DGDG 36:1

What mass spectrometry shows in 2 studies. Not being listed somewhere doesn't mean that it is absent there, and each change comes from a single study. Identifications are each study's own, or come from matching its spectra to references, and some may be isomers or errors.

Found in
• leaf (Arabidopsis thaliana) | 1 study
• root (Arabidopsis thaliana) | 1 study
• cultured cells (Streptococcus pyogenes) | 1 study

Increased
• Streptococcus pyogenes M28PF1 cultures in THY medium | FabT mutant vs wild type, grown in THY | 13-fold (n=4)
• Streptococcus pyogenes M28PF1 cultures in THY-Tween medium | FabT mutant vs wild type, grown in THY-Tween | 13-fold (n=4)